## Effect of L-arginine supplementation on the proteome of an Escherichia coli BW25113 argR deletion

An E. coli BW25113 strain lacking argR, the arginine repressor, was grown in M9 glucose minimal medium with or without added L-arginine, and whole-cell proteomes were compared. In wild-type cells, arginine switches off arginine synthesis through ArgR. This comparison asks what arginine does when that repressor is missing.

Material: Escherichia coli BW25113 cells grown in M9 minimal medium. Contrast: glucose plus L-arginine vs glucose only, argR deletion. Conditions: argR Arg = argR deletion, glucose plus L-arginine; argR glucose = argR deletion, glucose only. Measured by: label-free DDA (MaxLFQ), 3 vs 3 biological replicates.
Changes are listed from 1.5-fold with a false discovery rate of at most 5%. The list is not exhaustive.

Of 1518 proteins compared, none was higher and 1 lower in “argR Arg” than in “argR glucose”.

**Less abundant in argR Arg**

| symbol | protein name | fold | replicates agreeing | q |
| --- | --- | --- | --- | --- |
| cusF | Cation efflux system protein CusF | 3.8× | 3/3 | 0.004 |

Without ArgR, the arginine biosynthesis enzymes are not among the changes with added arginine. The change that passes the test is a fall in CusF, the periplasmic copper-binding protein of the Cus copper efflux system. CusF responds to copper, so this may reflect trace-metal differences between cultures.